dapA3 – 4-hydroxy-tetrahydrodipicolinate synthase in Clostridioides difficile

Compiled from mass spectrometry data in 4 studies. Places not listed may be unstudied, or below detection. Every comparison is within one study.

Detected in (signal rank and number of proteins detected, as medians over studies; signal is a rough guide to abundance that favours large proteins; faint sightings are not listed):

- cultured cells  rank 130 of 1600 (3 studies, 130 to 490)
- cultured cells (Clostridioides difficile with Agathobacter rectalis)  rank 810 of 1700 (1 study)

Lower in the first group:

- co-culture with Agathobacter rectalis vs mono-culture [Clostridioides difficile 630 grown anaerobically in mGAM medium]: 2.1x (n=4)
- spores vs vegetative cells [spores of Clostridioides difficile 630 vs vegetative cells of Clostridioides difficile 630 grown in culture]: 1.7x (n=3)